**CD36 (Platelet glycoprotein 4) in Macaca mulatta [Q6J512]**

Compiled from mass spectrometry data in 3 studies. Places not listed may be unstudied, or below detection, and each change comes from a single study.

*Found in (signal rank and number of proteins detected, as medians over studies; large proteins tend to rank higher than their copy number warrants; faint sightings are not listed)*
lung: #190 of 6200 (1 study)
spleen: #470 of 6400 (1 study)
heart: #380 of 3300 (1 study)
thyroid gland: #510 of 5000 (1 study)
thymus: #830 of 6800 (1 study)
skeletal muscle: #480 of 2000 (1 study)
liver: #820 of 4900 (1 study)
cecum: #1200 of 6500 (1 study)
fallopian tube: #1300 of 6400 (1 study)
duodenum: #1300 of 5900 (1 study)
ileocecum: #1300 of 5300 (1 study)
stomach: #1600 of 6600 (1 study)
pancreas: #1600 of 5300 (1 study)
uterus: #1600 of 4800 (1 study)
carotid artery: #1600 of 4500 (1 study)
seminal plasma: #1100 of 1600 (1 study)
femoral artery: #1600 of 3500 (1 study)
femoral vein: #1700 of 3300 (1 study)
pituitary gland: #2800 of 7200 (1 study)
aortic arch: #2500 of 4800 (1 study)
adrenal gland: #3400 of 7100 (1 study)
ovary: #2800 of 4400 (1 study)

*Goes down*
albumin-depleted amniotic fluid from pregnant rhesus macaques; gestation day 110 vs day 85: 3.1-fold (n=7)
albumin-depleted amniotic fluid from pregnant rhesus macaques; gestation day 135 vs day 85: 3.6-fold (n=7)